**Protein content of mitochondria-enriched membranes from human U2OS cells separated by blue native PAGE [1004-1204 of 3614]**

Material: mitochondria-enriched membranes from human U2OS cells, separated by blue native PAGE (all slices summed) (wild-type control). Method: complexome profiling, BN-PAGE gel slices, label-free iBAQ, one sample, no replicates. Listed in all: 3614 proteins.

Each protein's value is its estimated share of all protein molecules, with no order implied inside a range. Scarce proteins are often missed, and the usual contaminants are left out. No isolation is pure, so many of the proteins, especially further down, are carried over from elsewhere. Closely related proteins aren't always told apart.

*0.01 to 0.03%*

| symbol | protein | known location |
| --- | --- | --- |
| ACSF2 | Medium-chain acyl-CoA ligase ACSF2, mitochondrial | mitochondrion |
| ADGRE5 | Adhesion G protein-coupled receptor E5 | cell membrane and secreted |
| ALDH3A2 | Aldehyde dehydrogenase family 3 member A2 | microsome membrane and endoplasmic reticulum |
| APEX1 | DNA repair nuclease/redox regulator APEX1 | nucleus and nucleolus |
| ARL1 | ADP-ribosylation factor-like protein 1 | Golgi and membrane |
| ARMC1 | Armadillo repeat-containing protein 1 | cytoplasm and mitochondrion |
| ARMCX3 | Armadillo repeat-containing X-linked protein 3 | mitochondrion and cytoplasm |
| ATP6AP2 | Renin receptor | endoplasmic reticulum and lysosome |
| ATP6V0A1 | V-type proton ATPase 116 kDa subunit a 1 | cytoplasmic vesicle and clathrin-coated vesicle membrane |
| ATP6V1D | V-type proton ATPase subunit D | membrane and cytoplasmic vesicle |
| ATPAF1 | ATP synthase mitochondrial F1 complex assembly factor 1 | mitochondrion |
| BAK1 | Bcl-2 homologous antagonist/killer | mitochondrion |
| BCAT2 | Branched-chain-amino-acid aminotransferase, mitochondrial | mitochondrion |
| BUB3 | Mitotic checkpoint protein BUB3 | nucleus and chromosome |
| BZW2 | eIF5-mimic protein 1 | cytoplasm |
| CHCHD1 | Small ribosomal subunit protein mS37 | mitochondrion and nucleus |
| CIRBP | Cold-inducible RNA-binding protein |  |
| CLPB | Mitochondrial disaggregase | mitochondrion |
| COA3 | Cytochrome c oxidase assembly factor 3 homolog, mitochondrial | mitochondrion |
| COQ9 | Ubiquinone biosynthesis protein COQ9, mitochondrial | mitochondrion |
| CROCC | Rootletin | cytoplasm and cytoskeleton |
| CSTB | Cystatin-B | cytoplasm and nucleus |
| CTSC | Dipeptidyl peptidase 1 | lysosome |
| CUTA | Protein CutA |  |
| CYBRD1 | Plasma membrane ascorbate-dependent reductase CYBRD1 | cell membrane and apical cell membrane |
| CYP51A1 | Lanosterol 14-alpha demethylase | endoplasmic reticulum and microsome membrane |
| DDRGK1 | DDRGK domain-containing protein 1 | endoplasmic reticulum |
| DDX39B | Spliceosome RNA helicase DDX39B | nucleus and cytoplasm |
| DHX9 | ATP-dependent RNA helicase A | nucleus and nucleoplasm |
| DNM1L | Dynamin-1-like protein | cytoplasm and cytosol |
| DNM2 | Dynamin-2 | cytoplasm and cytoskeleton |
| DNPEP | Aspartyl aminopeptidase | cytoplasm |
| DPYSL2 | Dihydropyrimidinase-related protein 2 | cytoplasm and cytosol |
| DSTN | Destrin |  |
| ECHDC1 | Ethylmalonyl-CoA decarboxylase | cytoplasm and cytosol |
| EIF2AK2 | Interferon-induced, double-stranded RNA-activated protein kinase | cytoplasm and nucleus |
| EIF3B | Eukaryotic translation initiation factor 3 subunit B | cytoplasm and stress granule |
| EIF3I | Eukaryotic translation initiation factor 3 subunit I | cytoplasm |
| EPDR1 | Mammalian ependymin-related protein 1 | lysosome and secreted |
| EPHB2 | Ephrin type-B receptor 2 | cell membrane and cell projection |
| EPN3 | Epsin-3 | cytoplasm and perinuclear region |
| ERLIN1 | Erlin-1 | endoplasmic reticulum |
| FAM210A | Protein FAM210A | membrane and mitochondrion |
| FAM3C | Protein FAM3C | secreted and cytoplasmic vesicle |
| FDFT1 | Squalene synthase | endoplasmic reticulum |
| FLOT2 | Flotillin-2 | cell membrane and membrane |
| FUCA2 | Plasma alpha-L-fucosidase | secreted |
| FXN | Frataxin, mitochondrial | mitochondrion and cytoplasm |
| GATC | Glutamyl-tRNA(Gln) amidotransferase subunit C, mitochondrial | mitochondrion |
| GLUD1 | Glutamate dehydrogenase 1, mitochondrial | mitochondrion and endoplasmic reticulum |
| GM2A | Ganglioside GM2 activator | lysosome |
| GNAI1 | Guanine nucleotide-binding protein G(i) subunit alpha-1 | nucleus and cytoplasm |
| GNAO1 | Guanine nucleotide-binding protein G(o) subunit alpha | cell membrane and membrane |
| GNPDA1 | Glucosamine-6-phosphate deaminase 1 | cytoplasm |
| GNPNAT1 | Glucosamine 6-phosphate N-acetyltransferase | Golgi and endosome membrane |
| GPC6 | Glypican-6 | cell membrane and secreted |
| GPX8 | Probable glutathione peroxidase 8 | membrane |
| GSR | Glutathione reductase, mitochondrial | mitochondrion and cytoplasm |
| HARS2 | Histidine--tRNA ligase, mitochondrial | mitochondrion |
| HMOX1 | Heme oxygenase 1 | endoplasmic reticulum |
| HSPH1 | Heat shock protein 105 kDa | cytoplasm |
| IBA57 | Iron-sulfur cluster assembly factor IBA57, mitochondrial | mitochondrion |
| IPO7 | Importin-7 | cytoplasm and nucleus |
| ITGB5 | Integrin beta-5 | cell membrane |
| LRRC57 | Leucine-rich repeat-containing protein 57 | membrane |
| LRRC59 | Leucine-rich repeat-containing protein 59 | microsome membrane and endoplasmic reticulum |
| LSM12 | Protein LSM12 | cytoplasm |
| MACROD1 | ADP-ribose glycohydrolase MACROD1 | nucleus |
| MFGE8 | Lactadherin | membrane and secreted |
| MPC2 | Mitochondrial pyruvate carrier 2 | mitochondrion |
| MRPL16 | Large ribosomal subunit protein uL16m | mitochondrion |
| MRPS12 | Small ribosomal subunit protein uS12m | mitochondrion |
| MRPS21 | Small ribosomal subunit protein bS21m | mitochondrion |
| MT-ND1 | NADH-ubiquinone oxidoreductase chain 1 | mitochondrion |
| MYCBP | c-Myc-binding protein | cytoplasm and nucleus |
| NAPA | Alpha-soluble NSF attachment protein | cell membrane |
| NCAM1 | Neural cell adhesion molecule 1 | cell membrane and secreted |
| NDUFAF3 | NADH dehydrogenase [ubiquinone] 1 alpha subcomplex assembly factor 3 | nucleus and mitochondrion |
| NDUFB11 | NADH dehydrogenase [ubiquinone] 1 beta subcomplex subunit 11, mitochondrial | mitochondrion |
| NDUFB6 | NADH dehydrogenase [ubiquinone] 1 beta subcomplex subunit 6 | mitochondrion |
| NF2 | Merlin | cell projection and filopodium membrane |
| NFS1 | Cysteine desulfurase | mitochondrion and cytoplasm |
| PCCA | Propionyl-CoA carboxylase alpha chain, mitochondrial | mitochondrion |
| PDLIM4 | PDZ and LIM domain protein 4 | cytoplasm and cytoskeleton |
| PDLIM7 | PDZ and LIM domain protein 7 | cytoplasm and cytoskeleton |
| PGAM5 | Serine/threonine-protein phosphatase PGAM5, mitochondrial | mitochondrion |
| PIP4K2C | Phosphatidylinositol 5-phosphate 4-kinase type-2 gamma | endoplasmic reticulum and cytoplasm |
| POFUT1 | GDP-fucose protein O-fucosyltransferase 1 | endoplasmic reticulum |
| PPA2 | Inorganic pyrophosphatase 2, mitochondrial | mitochondrion |
| PPOX | Protoporphyrinogen oxidase | mitochondrion |
| PRKACA/PRKACB | cAMP-dependent protein kinase catalytic subunit alpha | cytoplasm and cell membrane |
| PSAP | Prosaposin | lysosome and secreted |
| PSMB4 | Proteasome subunit beta type-4 | cytoplasm and nucleus |
| PSMC6 | 26S proteasome regulatory subunit 10B | cytoplasm and nucleus |
| PSMD11 | 26S proteasome non-ATPase regulatory subunit 11 | nucleus and cytoplasm |
| PSME2 | Proteasome activator complex subunit 2 |  |
| PTK7 | Inactive tyrosine-protein kinase 7 | membrane and cell junction |
| PUS1 | Pseudouridylate synthase 1 homolog | mitochondrion and nucleus |
| PYCR2 | Pyrroline-5-carboxylate reductase 2 | cytoplasm and mitochondrion |
| RAB32 | Ras-related protein Rab-32 | mitochondrion and cytoplasmic vesicle |
| RAB5A | Ras-related protein Rab-5A | cell membrane and early endosome membrane |
| RAB5B | Ras-related protein Rab-5B | cell membrane and early endosome membrane |
| RANGAP1 | Ran GTPase-activating protein 1 | cytoplasm and nucleus |
| RFTN1 | Raftlin | cell membrane and cytoplasm |
| RMND1 | Required for meiotic nuclear division protein 1 homolog | mitochondrion |
| RP2 | Protein XRP2 | cell membrane and cell projection |
| RRAS2 | Ras-related protein R-Ras2 | cell membrane and Golgi |
| RUVBL1 | RuvB-like 1 | nucleus and nucleoplasm |
| S100A11 | Protein S100-A11 | cytoplasm and nucleus |
| SDHC | Succinate dehydrogenase cytochrome b560 subunit, mitochondrial | mitochondrion |
| SEC24C | Protein transport protein Sec24C | cytoplasmic vesicle and copii-coated vesicle membrane |
| SEPTIN2 | Septin-2 | cytoplasm and cytoskeleton |
| SIRPA | Tyrosine-protein phosphatase non-receptor type substrate 1 | membrane |
| SLC1A4 | Neutral amino acid transporter A | membrane and melanosome |
| SLC35F2 | Solute carrier family 35 member F2 | membrane |
| SNX12 | Sorting nexin-12 | membrane |
| TARDBP | TAR DNA-binding protein 43 | nucleus and cytoplasm |
| TGM2 | Protein-glutamine gamma-glutamyltransferase 2 | cytoplasm and cytosol |
| TIMM29 | Mitochondrial import inner membrane translocase subunit Tim29 | mitochondrion |
| TIMM9 | Mitochondrial import inner membrane translocase subunit Tim9 | mitochondrion |
| TIMP1 | Metalloproteinase inhibitor 1 | secreted |
| TMEM192 | Transmembrane protein 192 | lysosome and late endosome |
| TMEM205 | Transmembrane protein 205 | membrane |
| TMEM33 | Transmembrane protein 33 | endoplasmic reticulum and melanosome |
| TMEM70 | Transmembrane protein 70, mitochondrial | mitochondrion |
| TRIM4 | E3 ubiquitin-protein ligase TRIM4 | cytoplasm |
| TRNT1 | CCA tRNA nucleotidyltransferase 1, mitochondrial | mitochondrion and cytoplasm |
| TXN | Thioredoxin | nucleus and cytoplasm |
| U2AF1/U2AF1L4 | Splicing factor U2AF 35 kDa subunit | nucleus |
| UQCC1 | Ubiquinol-cytochrome c reductase complex assembly factor 1 | mitochondrion and cytoplasmic vesicle |
| VCL | Vinculin | cell membrane and cell junction |
| YIF1B | Protein YIF1B | endoplasmic reticulum and Golgi |
| YKT6 | Synaptobrevin homolog YKT6 | cytoplasm and cytosol |

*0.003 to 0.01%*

| symbol | name | known location |
| --- | --- | --- |
| A0A1W2PNV4 | Actin-related protein 2/3 complex subunit 1A |  |
| ACSF3 | Malonate--CoA ligase ACSF3, mitochondrial | mitochondrion |
| ANXA11 | Annexin A11 | cytoplasm and melanosome |
| ANXA5 | Annexin A5 |  |
| ANXA6 | Annexin A6 | cytoplasm and melanosome |
| APEH | Acylamino-acid-releasing enzyme | cytoplasm |
| APH1A | Gamma-secretase subunit APH-1A | endoplasmic reticulum and Golgi |
| ARL15 | ADP-ribosylation factor-like protein 15 |  |
| ARL2 | ADP-ribosylation factor-like protein 2 | mitochondrion and cytoplasm |
| ARPC5 | Actin-related protein 2/3 complex subunit 5 | cytoplasm and cytoskeleton |
| ATAD1 | Outer mitochondrial transmembrane helix translocase | mitochondrion and peroxisome |
| ATAD3A | ATPase family AAA domain-containing protein 3A | mitochondrion |
| BDH1 | D-beta-hydroxybutyrate dehydrogenase, mitochondrial | mitochondrion |
| CADM1 | Cell adhesion molecule 1 | cell membrane and synapse |
| CAMK2G | Calcium/calmodulin-dependent protein kinase type II subunit gamma | sarcoplasmic reticulum membrane |
| CLDND1 | Claudin domain-containing protein 1 | cell junction and tight junction |
| COTL1 | Coactosin-like protein | cytoplasm and cytoskeleton |
| EIF3L | Eukaryotic translation initiation factor 3 subunit L | cytoplasm |
| ELOVL1 | Very long chain fatty acid elongase 1 | endoplasmic reticulum |
| ERGIC1 | Endoplasmic reticulum-Golgi intermediate compartment protein 1 | endoplasmic reticulum and Golgi |
| EWSR1 | RNA-binding protein EWS | nucleus and cytoplasm |
| EXOC7 | Exocyst complex component 7 | cytoplasm and cytosol |
| F3 | Tissue factor | membrane and secreted |
| FAM210B | Protein FAM210B, mitochondrial | mitochondrion |
| FBXL18 | F-box/LRR-repeat protein 18 |  |
| FKBP9 | Peptidyl-prolyl cis-trans isomerase FKBP9 | endoplasmic reticulum |
| FUCA1 | Tissue alpha-L-fucosidase | lysosome |
| HNRNPAB | Heterogeneous nuclear ribonucleoprotein A/B | nucleus and cytoplasm |
| JPT2 | Jupiter microtubule associated homolog 2 | cytoplasm and nucleus |
| LAYN | Layilin | membrane |
| LGALS3BP | Galectin-3-binding protein | secreted and extracellular space |
| LRPAP1 | Alpha-2-macroglobulin receptor-associated protein | rough endoplasmic reticulum lumen and endoplasmic reticulum |
| MECR | Enoyl-[acyl-carrier-protein] reductase, mitochondrial | mitochondrion and cytoplasm |
| MOB1A/MOB1B | MOB kinase activator 1A |  |
| MRPL10 | Large ribosomal subunit protein uL10m | mitochondrion |
| NAMPT | Nicotinamide phosphoribosyltransferase | nucleus and cytoplasm |
| NCLN | BOS complex subunit NCLN | endoplasmic reticulum |
| NOMO2/NOMO3/NOMO1 | BOS complex subunit NOMO2 | endoplasmic reticulum |
| PARVA | Alpha-parvin | cell junction and focal adhesion |
| PCNA | Proliferating cell nuclear antigen | nucleus |
| PLGRKT | Plasminogen receptor (KT) | cell membrane |
| PLS3 | Plastin-3 | cytoplasm |
| PPP1CB | Serine/threonine-protein phosphatase PP1-beta catalytic subunit | cytoplasm and nucleus |
| PRAMEF27/PRAMEF26/PRAMEF25/… | PRAME family member 27 |  |
| PROCR | Endothelial protein C receptor | membrane |
| PSEN1 | Presenilin-1 | endoplasmic reticulum and Golgi |
| PSMA3 | Proteasome subunit alpha type-3 | cytoplasm and nucleus |
| PSMB5 | Proteasome subunit beta type-5 | cytoplasm and nucleus |
| PTGES3 | Prostaglandin E synthase 3 | cytoplasm |
| PTGR3 | Prostaglandin reductase 3 | peroxisome |
| PTP4A2 | Protein tyrosine phosphatase type IVA 2 | cell membrane and early endosome |
| PYGL | Glycogen phosphorylase, liver form | cytoplasm and cytosol |
| RAB4A | Ras-related protein Rab-4A | membrane and cytoplasm |
| RPLP0/RPLP0P6 | Large ribosomal subunit protein uL10 | nucleus and cytoplasm |
| RSU1 | Ras suppressor protein 1 |  |
| S100A8 | Protein S100-A8 | secreted and cytoplasm |
| SACM1L | Phosphatidylinositol-3-phosphatase SAC1 | endoplasmic reticulum and Golgi |
| SLC44A1 | Choline transporter-like protein 1 | cell membrane and mitochondrion |
| SNX6 | Sorting nexin-6 | early endosome and early endosome membrane |
| SPPL2A | Signal peptide peptidase-like 2A | late endosome membrane and lysosome |
| SUMO1P1/SUMO1 | Small ubiquitin-related modifier 5 | nucleus |
| TK1 | Thymidine kinase, cytosolic | cytoplasm |
| TMPPE | Transmembrane protein with metallophosphoesterase domain | membrane |
| TOMM20 | Mitochondrial import receptor subunit TOM20 homolog | mitochondrion |
| TRPM4 | Transient receptor potential cation channel subfamily M member 4 | cell membrane and endoplasmic reticulum |
| TSPAN9 | Tetraspanin-9 | membrane |
| VAMP7 | Vesicle-associated membrane protein 7 | cytoplasmic vesicle and secretory vesicle membrane |
| YBX1 | Y-box-binding protein 1 | cytoplasm and nucleus |